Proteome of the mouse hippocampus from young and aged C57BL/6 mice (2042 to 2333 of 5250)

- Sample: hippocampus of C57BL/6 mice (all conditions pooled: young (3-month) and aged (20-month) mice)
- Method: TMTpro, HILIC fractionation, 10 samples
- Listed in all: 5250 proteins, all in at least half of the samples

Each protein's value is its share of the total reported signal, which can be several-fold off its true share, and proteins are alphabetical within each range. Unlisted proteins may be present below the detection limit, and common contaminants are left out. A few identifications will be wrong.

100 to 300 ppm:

| gene | accession | description |
| --- | --- | --- |
| Abcd3 | P55096 | ATP-binding cassette sub-family D member 3 |
| Abhd6 | Q8R2Y0 | Monoacylglycerol lipase ABHD6 |
| Abi2 | P62484 | Abl interactor 2 |
| Acaa1a/Acaa1b | Q921H8 | 3-ketoacyl-CoA thiolase A, peroxisomal |
| Acsl5 | Q8JZR0 | Long-chain-fatty-acid--CoA ligase 5 |
| Actl6b | Q99MR0 | Actin-like protein 6B |
| Adam23 | Q9R1V7 | Disintegrin and metalloproteinase domain-containing protein 23 |
| Adcy2 | Q80TL1 | Adenylate cyclase type 2 |
| Adcy5 | P84309 | Adenylate cyclase type 5 |
| Ado | Q6PDY2 | 2-aminoethanethiol dioxygenase |
| Adprh | P54923 | ADP-ribosylhydrolase ARH1 |
| Agpat3 | Q9D517 | 1-acyl-sn-glycerol-3-phosphate acyltransferase gamma |
| Agrn | M0QWP1 | Agrin |
| Akr1b10 | G5E895 | aldose reductase |
| Akr7a2 | Q8CG76 | Aflatoxin B1 aldehyde reductase member 2 |
| Akt1 | P31750 | RAC-alpha serine/threonine-protein kinase |
| Aldh18a1 | Q9Z110 | Delta-1-pyrroline-5-carboxylate synthase |
| Ap3b1 | Q9Z1T1 | AP-3 complex subunit beta-1 |
| Apba1 | B2RUJ5 | Amyloid-beta A4 precursor protein-binding family A member 1 |
| Apoo | Q9DCZ4 | MICOS complex subunit Mic26 |
| Arfgap3 | Q9D8S3 | ADP-ribosylation factor GTPase-activating protein 3 |
| Arfgef1 | G3X9K3 | Brefeldin A-inhibited guanine nucleotide-exchange protein 1 |
| Arhgap26 | Q6ZQ82 | Rho GTPase-activating protein 26 |
| Arl6 | O88848 | ADP-ribosylation factor-like protein 6 |
| Armc10 | Q9D0L7 | Armadillo repeat-containing protein 10 |
| Arpc3 | Q9JM76 | Actin-related protein 2/3 complex subunit 3 |
| Arvcf | P98203 | Splicing regulator ARVCF |
| Asah1 | Q9WV54 | Acid ceramidase |
| Atad1 | Q9D5T0 | Outer mitochondrial transmembrane helix translocase |
| Atcay | Q8BHE3 | Caytaxin |
| Atox1 | O08997 | Copper transport protein ATOX1 |
| Atp13a1 | Q9EPE9 | Endoplasmic reticulum transmembrane helix translocase |
| Atrx | Q61687 | Transcriptional regulator ATRX |
| Atxn2 | O70305 | Ataxin-2 |
| Babam1 | Q3UI43 | BRISC and BRCA1-A complex member 1 |
| Bcap31 | Q61335 | B-cell receptor-associated protein 31 |
| Bcar1 | Q61140 | Breast cancer anti-estrogen resistance protein 1 |
| Bltp1 | A2AAE1 | Bridge-like lipid transfer protein family member 1 |
| Bmpr2 | O35607 | Bone morphogenetic protein receptor type-2 |
| Cad | B2RQC6 | Multifunctional protein CAD |
| Carmil2 | S0DHL8 | Capping protein, Arp2/3 and myosin-I linker protein 2 |
| Cbr3 | Q8K354 | Carbonyl reductase [NADPH] 3 |
| Ccdc43 | Q9CR29 | Coiled-coil domain-containing protein 43 |
| Ccdc47 | Q9D024 | PAT complex subunit CCDC47 |
| Ccdc91 | Q9D8L5 | Coiled-coil domain-containing protein 91 |
| Cd200 | O54901 | OX-2 membrane glycoprotein |
| Cd99l2 | Q8BIF0 | CD99 antigen-like protein 2 |
| Cdk17 | Q8K0D0 | Cyclin-dependent kinase 17 |
| Chchd6 | Q91VN4 | MICOS complex subunit Mic25 |
| Chm | Q9QXG2 | Rab proteins geranylgeranyltransferase component A 1 |
| Chmp4b | Q9D8B3 | Charged multivesicular body protein 4b |
| Ciapin1 | Q8WTY4 | Anamorsin |
| Clcn3 | P51791 | H(+)/Cl(-) exchange transporter 3 |
| Clstn1 | Q9EPL2 | Calsyntenin-1 |
| Cluh | Q5SW19 | Clustered mitochondria protein homolog |
| Cmtr1 | Q9DBC3 | Cap-specific mRNA (nucleoside-2'-O-)-methyltransferase 1 |
| Cops3 | O88543 | COP9 signalosome complex subunit 3 |
| Cops7a | Q9CZ04 | COP9 signalosome complex subunit 7a |
| Cp | Q61147 | Ceruloplasmin |
| Cpeb3 | Q7TN99 | Cytoplasmic polyadenylation element-binding protein 3 |
| Cpm | Q80V42 | Carboxypeptidase M |
| Cpne4 | Q8BLR2 | Copine-4 |
| Cpsf6 | Q6NVF9 | Cleavage and polyadenylation specificity factor subunit 6 |
| Cpt2 | P52825 | Carnitine O-palmitoyltransferase 2, mitochondrial |
| Crbn | Q8C7D2 | Protein cereblon |
| Crkl | P47941 | Crk-like protein |
| Crtac1 | Q8R555 | Cartilage acidic protein 1 |
| Cryl1 | Q99KP3 | Lambda-crystallin homolog |
| Csnk2a1 | Q60737 | Casein kinase II subunit alpha |
| Cstb | Q62426 | Cystatin-B |
| Ctps1 | P70698 | CTP synthase 1 |
| Cyb5a | P56395 | Cytochrome b5 |
| Dag1 | Q62165 | Dystroglycan 1 |
| Dctn3 | Q9Z0Y1 | Dynactin subunit 3 |
| Ddah2 | Q99LD8 | Putative hydrolase DDAH2 |
| Ddhd2 | Q80Y98 | Triacylglycerol hydrolase DDHD2 |
| Dgke | Q9R1C6 | Diacylglycerol kinase epsilon |
| Dgkq | Q6P5E8 | Diacylglycerol kinase theta |
| Dmxl1 | Q6PNC0 | DmX-like protein 1 |
| Dnaja3 | Q99M87 | DnaJ homolog subfamily A member 3, mitochondrial |
| Dnajc3 | Q91YW3 | DnaJ homolog subfamily C member 3 |
| Ech1 | O35459 | Delta(3,5)-Delta(2,4)-dienoyl-CoA isomerase, mitochondrial |
| Eif3h | Q91WK2 | Eukaryotic translation initiation factor 3 subunit H |
| Eif5a | P63242 | Eukaryotic translation initiation factor 5A-1 |
| Emb | P21995 | Embigin |
| Emd | O08579 | Emerin |
| Eml1 | Q05BC3 | Echinoderm microtubule-associated protein-like 1 |
| Eml4 | Q3UMY5 | Echinoderm microtubule-associated protein-like 4 |
| Enoph1 | Q8BGB7 | Enolase-phosphatase E1 |
| Ephx1 | Q9D379 | Epoxide hydrolase 1 |
| Eps8 | Q08509 | Epidermal growth factor receptor kinase substrate 8 |
| Ergic1 | Q9DC16 | Endoplasmic reticulum-Golgi intermediate compartment protein 1 |
| F3 | P20352 | Tissue factor |
| Faf2 | Q3TDN2 | FAS-associated factor 2 |
| Fah | P35505 | Fumarylacetoacetase |
| Fam136a | Q9CR98 | Protein FAM136A |
| Fam171a2 | A2A699 | Protein FAM171A2 |
| Fam177a1 | Q8BR63 | Protein FAM177A1 |
| Fdps | Q920E5 | Farnesyl pyrophosphate synthase |
| Fgb | Q8K0E8 | Fibrinogen beta chain |
| Fgg | Q8VCM7 | Fibrinogen gamma chain |
| Fkbp15 | Q6P9Q6 | FK506-binding protein 15 |
| Fn3krp | Q8K274 | Ketosamine-3-kinase |
| Fth1 | P09528 | Ferritin heavy chain |
| Fxr2 | Q9WVR4 | RNA-binding protein FXR2 |
| Gabarapl1 | Q8R3R8 | Gamma-aminobutyric acid receptor-associated protein-like 1 |
| Gabarapl2 | P60521 | Gamma-aminobutyric acid receptor-associated protein-like 2 |
| Gabrb2 | P63137 | Gamma-aminobutyric acid receptor subunit beta-2 |
| Gabrg2 | P22723 | Gamma-aminobutyric acid receptor subunit gamma-2 |
| Gbf1 | Q6DFZ1 | Golgi-specific brefeldin A-resistance guanine nucleotide exchange factor 1 |
| Gjc3 | Q921C1 | Gap junction gamma-3 protein |
| Glyr1 | Q922P9 | Cytokine-like nuclear factor N-PAC |
| Gpc1 | Q9QZF2 | Glypican-1 |
| Gpcpd1 | Q8C0L9 | Glycerophosphocholine phosphodiesterase GPCPD1 |
| Gps1 | Q99LD4 | COP9 signalosome complex subunit 1 |
| Gpsm1 | Q6IR34 | G-protein-signaling modulator 1 |
| Gpx1 | P11352 | Glutathione peroxidase 1 |
| Grip1 | Q925T6 | Glutamate receptor-interacting protein 1 |
| Grk2 | Q99MK8 | Beta-adrenergic receptor kinase 1 |
| Grpel1 | Q99LP6 | GrpE protein homolog 1, mitochondrial |
| Gsr | P47791 | Glutathione reductase, mitochondrial |
| Gsta4 | P24472 | Glutathione S-transferase A4 |
| Gstm7 | Q80W21 | Glutathione S-transferase Mu 7 |
| Gstz1 | Q9WVL0 | Maleylacetoacetate isomerase |
| Guk1 | Q64520 | Guanylate kinase |
| Gyg1 | Q9R062 | Glycogenin-1 |
| H2az2/H2az1 | Q3THW5 | Histone H2A.V |
| Hapln2 | Q9ESM3 | Hyaluronan and proteoglycan link protein 2 |
| Hdac2 | P70288 | Histone deacetylase 2 |
| Hdhd2 | Q3UGR5 | Haloacid dehalogenase-like hydrolase domain-containing protein 2 |
| Herc1 | E9PZP8 | HECT-type E3 ubiquitin transferase |
| Hibadh | Q99L13 | 3-hydroxyisobutyrate dehydrogenase, mitochondrial |
| Hint3 | Q9CPS6 | Adenosine 5'-monophosphoramidase HINT3 |
| Hnrnpf | Q9Z2X1 | Heterogeneous nuclear ribonucleoprotein F |
| Hpx | Q91X72 | Hemopexin |
| Hycc2 | Q8C729 | Hyccin 2 |
| Ilk | O55222 | Scaffold protein ILK |
| Ist1 | Q9CX00 | IST1 homolog |
| Itgb1 | P09055 | Integrin beta-1 |
| Jph3 | Q9ET77 | Junctophilin-3 |
| Jup | Q02257 | Junction plakoglobin |
| Katnb1 | Q8BG40 | Katanin p80 WD40 repeat-containing subunit B1 |
| Kbtbd11 | Q8BNW9 | Kelch repeat and BTB domain-containing protein 11 |
| Kcnd3 | Q9Z0V1 | A-type voltage-gated potassium channel KCND3 |
| Kgd4 | Q9CQX8 | Alpha-ketoglutarate dehydrogenase component 4 |
| Kng1 | O08677 | Kininogen-1 |
| Kyat1 | Q8BTY1 | Kynurenine--oxoglutarate transaminase 1 |
| Kyat3 | Q71RI9 | Kynurenine--oxoglutarate transaminase 3 |
| Lamp1 | P11438 | Lysosome-associated membrane glycoprotein 1 |
| Lman2 | Q9DBH5 | Vesicular integral-membrane protein VIP36 |
| Lmtk3 | Q5XJV6 | Serine/threonine-protein kinase LMTK3 |
| Lrrc4b | P0C192 | Leucine-rich repeat-containing protein 4B |
| Lrrfip1 | Q3UZ39 | Leucine-rich repeat flightless-interacting protein 1 |
| Lsm14a | Q8K2F8 | Protein LSM14 homolog A |
| Ly6h | Q9WUC3 | Lymphocyte antigen 6H |
| Lysmd2 | Q9D7V2 | LysM and putative peptidoglycan-binding domain-containing protein 2 |
| Macrod2 | Q3UYG8 | ADP-ribose glycohydrolase MACROD2 |
| Man2c1 | Q91W89 | Alpha-mannosidase 2C1 |
| Map1lc3a | Q91VR7 | Microtubule-associated protein 1 light chain 3 alpha |
| Map4k3 | Q99JP0 | Mitogen-activated protein kinase kinase kinase kinase 3 |
| Map6d1 | Q14BB9 | MAP6 domain-containing protein 1 |
| Mark4 | Q8CIP4 | MAP/microtubule affinity-regulating kinase 4 |
| Mast3 | Q3U214 | Microtubule-associated serine/threonine-protein kinase 3 |
| Mctp1 | E9PV86 | Multiple C2 and transmembrane domain-containing protein 1 |
| Mlf2 | Q99KX1 | Myeloid leukemia factor 2 |
| Mpp1 | P70290 | 55 kDa erythrocyte membrane protein |
| Msra | Q9D6Y7 | Mitochondrial peptide methionine sulfoxide reductase |
| Mtarc2 | Q922Q1 | Mitochondrial amidoxime reducing component 2 |
| Mydgf | Q9CPT4 | Myeloid-derived growth factor |
| Nans | Q99J77 | N-acetylneuraminate-9-phosphate synthase |
| Nbas | E9Q411 | Neuroblastoma amplified sequence |
| Nck1 | Q99M51 | SH2/SH3 adapter protein Nck1 |
| Ncoa7 | Q6DFV7 | Nuclear receptor coactivator 7 |
| Ndufa6 | Q9CQZ5 | NADH dehydrogenase [ubiquinone] 1 alpha subcomplex subunit 6 |
| Ndufb9 | Q9CQJ8 | NADH dehydrogenase [ubiquinone] 1 beta subcomplex subunit 9 |
| Ndufs8 | Q8K3J1 | NADH dehydrogenase [ubiquinone] iron-sulfur protein 8, mitochondrial |
| Nedd8 | P29595 | Ubiquitin-like protein NEDD8 |
| Nmt1 | O70310 | Glycylpeptide N-tetradecanoyltransferase 1 |
| Nploc4 | P60670 | Nuclear protein localization protein 4 homolog |
| Nptxr | Q99J85 | Neuronal pentraxin receptor |
| Nsmf | Q99NF2 | NMDA receptor synaptonuclear signaling and neuronal migration factor |
| Nt5c3a | Q9D020 | Cytosolic 5'-nucleotidase 3A |
| Ntrk2 | P15209 | BDNF/NT-3 growth factors receptor |
| Nup133 | Q8R0G9 | Nuclear pore complex protein Nup133 |
| Nup210 | Q9QY81 | Nuclear pore membrane glycoprotein 210 |
| Nup98 | Q6PFD9 | Nuclear pore complex protein Nup98-Nup96 |
| Pank4 | Q80YV4 | 4'-phosphopantetheine phosphatase |
| Pcnp | Q6P8I4 | PEST proteolytic signal-containing nuclear protein |
| Pcyox1 | Q9CQF9 | Prenylcysteine oxidase 1 |
| Pgp | Q8CHP8 | Glycerol-3-phosphate phosphatase |
| Pik3r4 | Q8VD65 | Phosphoinositide 3-kinase regulatory subunit 4 |
| Pip4k2c | Q91XU3 | Phosphatidylinositol 5-phosphate 4-kinase type-2 gamma |
| Pithd1 | Q8BWR2 | PITH domain-containing protein 1 |
| Pitpnc1 | Q8K4R4 | Cytoplasmic phosphatidylinositol transfer protein 1 |
| Pitpnm1 | O35954 | Membrane-associated phosphatidylinositol transfer protein 1 |
| Plin3 | Q9DBG5 | Perilipin-3 |
| Plpbp | Q9Z2Y8 | Pyridoxal phosphate homeostasis protein |
| Plpp3 | Q99JY8 | Phospholipid phosphatase 3 |
| Ppm1e | Q80TL0 | Protein phosphatase 1E |
| Ppm1g | Q61074 | Protein phosphatase 1G |
| Ppp1r2 | Q9DCL8 | Protein phosphatase inhibitor 2 |
| Ppp2r5b | Q6PD28 | Serine/threonine-protein phosphatase 2A 56 kDa regulatory subunit beta isoform |
| Ppp2r5e | Q61151 | Serine/threonine-protein phosphatase 2A 56 kDa regulatory subunit epsilon isoform |
| Ppp4r4 | Q8C0Y0 | Serine/threonine-protein phosphatase 4 regulatory subunit 4 |
| Ppt1 | O88531 | Palmitoyl-protein thioesterase 1 |
| Pqbp1 | Q91VJ5 | Polyglutamine-binding protein 1 |
| Prkaa1 | Q5EG47 | 5'-AMP-activated protein kinase catalytic subunit alpha-1 |
| Prmt5 | Q8CIG8 | Protein arginine N-methyltransferase 5 |
| Prps1 | Q9D7G0 | Ribose-phosphate pyrophosphokinase 1 |
| Prxl2a | Q9CYH2 | Peroxiredoxin-like 2A |
| Ptgds | O09114 | Prostaglandin-H2 D-isomerase |
| Ptgr2 | Q8VDQ1 | Prostaglandin reductase 2 |
| Pvalb | P32848 | Parvalbumin alpha |
| Rab35 | Q6PHN9 | Ras-related protein Rab-35 |
| Rab39b | Q8BHC1 | Ras-related protein Rab-39B |
| Rab3c | P62823 | Ras-related protein Rab-3C |
| Rab5b | P61021 | Ras-related protein Rab-5B |
| Rab6b | P61294 | Ras-related protein Rab-6B |
| Rabgap1l | A6H6A9 | Rab GTPase-activating protein 1-like |
| Rabgef1 | Q9JM13 | Rab5 GDP/GTP exchange factor |
| Raly | Q64012 | RNA-binding protein Raly |
| Rap1gap | A2ALS5 | Rap1 GTPase-activating protein 1 |
| Rbfox3 | Q8BIF2 | RNA binding protein fox-1 homolog 3 |
| Rbm12 | Q8R4X3 | RNA-binding protein 12 |
| Rbm17 | Q8JZX4 | Splicing factor 45 |
| Rbsn | Q80Y56 | Rabenosyn-5 |
| Reep2 | Q8VCD6 | Receptor expression-enhancing protein 2 |
| Rhoa | Q9QUI0 | Transforming protein RhoA |
| Rhob | P62746 | Rho-related GTP-binding protein RhoB |
| Ric8a | Q3TIR3 | Chaperone Ric-8A |
| RO60 | O08848 | RNA-binding protein Ro60 |
| Robo1 | O89026 | Roundabout homolog 1 |
| Rogdi | Q3TDK6 | Protein rogdi homolog |
| Rpl10/Rpl10l | Q6ZWV3 | Large ribosomal subunit protein uL16 |
| Rpl12 | P35979 | Large ribosomal subunit protein uL11 |
| Rpl19 | P84099 | Large ribosomal subunit protein eL19 |
| Rpl23a | P62751 | Large ribosomal subunit protein uL23 |
| Rpl26 | P61255 | Large ribosomal subunit protein uL24 |
| Rpl34 | Q9D1R9 | Large ribosomal subunit protein eL34 |
| Rps21 | Q9CQR2 | Small ribosomal subunit protein eS21 |
| Rps6ka5 | Q8C050 | Ribosomal protein S6 kinase alpha-5 |
| Scfd1 | Q8BRF7 | Sec1 family domain-containing protein 1 |
| Sec13 | Q9D1M0 | Protein SEC13 homolog |
| Sel1l | Q9Z2G6 | Protein sel-1 homolog 1 |
| Serpina1b | P22599 | Alpha-1-antitrypsin 1-2 |
| Serpina3k | P07759 | Serine protease inhibitor A3K |
| Serpine2 | Q07235 | Glia-derived nexin |
| Sgsm1 | Q8BPQ7 | Small G protein signaling modulator 1 |
| Sgtb | Q8VD33 | Small glutamine-rich tetratricopeptide repeat-containing protein beta |
| Sh3bgrl | Q9JJU8 | Adapter Sh3bgrl |
| Sh3glb1 | Q9JK48 | Endophilin-B1 |
| Shroom2 | A2ALU4 | Protein Shroom2 |
| Slc12a6 | Q6P6P5 |  |
| Slc25a18 | Q9DB41 | Mitochondrial glutamate carrier 2 |
| Slc27a4 | Q91VE0 | Long-chain fatty acid transport protein 4 |
| Slc2a13 | Q3UHK1 | Proton myo-inositol cotransporter |
| Slc7a14 | Q8BXR1 | Solute carrier family 7 member 14 |
| Slc7a8 | Q9QXW9 | Large neutral amino acids transporter small subunit 2 |
| Smarca4 | Q3TKT4 | SWI/SNF-related matrix-associated actin-dependent regulator of chromatin subfamily A member 4 |
| Snrnp40 | Q6PE01 | U5 small nuclear ribonucleoprotein 40 kDa protein |
| Snx30 | Q8CE50 | Sorting nexin-30 |
| Spg7 | Q3ULF4 | Mitochondrial inner membrane m-AAA protease component paraplegin |
| Ssrp1 | Q08943 | FACT complex subunit SSRP1 |
| Stat3 | P42227 | Signal transducer and activator of transcription 3 |
| Strip1 | Q8C079 | Striatin-interacting protein 1 |
| Stub1 | Q9WUD1 | E3 ubiquitin-protein ligase CHIP |
| Stx7 | O70439 | Syntaxin-7 |
| Supt5h | O55201 | Transcription elongation factor SPT5 |
| Syngr3 | Q8R191 | Synaptogyrin-3 |
| Tacc1 | Q6Y685 | Transforming acidic coiled-coil-containing protein 1 |
| Tecr | Q9CY27 | Very-long-chain enoyl-CoA reductase |
| Tex2 | Q6ZPJ0 | Testis-expressed protein 2 |
| Tgm2 | P21981 | Protein-glutamine gamma-glutamyltransferase 2 |
| Them4 | Q3UUI3 | Acyl-coenzyme A thioesterase THEM4 |
| Tmcc2 | Q80W04 | Transmembrane and coiled-coil domains protein 2 |
| Tnpo2 | Q99LG2 | Transportin-2 |
| Tpd52 | Q62393 | Tumor protein D52 |
| Trappc10 | Q3TLI0 | Trafficking protein particle complex subunit 10 |
| Trim46 | Q7TNM2 | Tripartite motif-containing protein 46 |
| Tspan2 | Q922J6 | Tetraspanin-2 |
| Twf2 | Q9Z0P5 | Twinfilin-2 |
| Txnrd2 | Q9JLT4 | Thioredoxin reductase 2, mitochondrial |
| Uap1 | Q91YN5 | UDP-N-acetylhexosamine pyrophosphorylase |
| Uba3 | Q8C878 | NEDD8-activating enzyme E1 catalytic subunit |
| Ube2z | Q3UE37 | Ubiquitin-conjugating enzyme E2 Z |
| Ube4a | E9Q735 | Ubiquitin conjugation factor E4 A |
| Uchl3/Uchl4 | Q9JKB1 | Ubiquitin carboxyl-terminal hydrolase isozyme L3 |
| Ufl1 | Q8CCJ3 | E3 UFM1-protein ligase 1 |
| Usp11 | Q99K46 | Ubiquitin carboxyl-terminal hydrolase 11 |
| Usp8 | Q80U87 | Ubiquitin carboxyl-terminal hydrolase 8 |
| Vipas39 | Q8BGQ1 | Spermatogenesis-defective protein 39 homolog |
| Vps53 | Q8CCB4 | Vacuolar protein sorting-associated protein 53 homolog |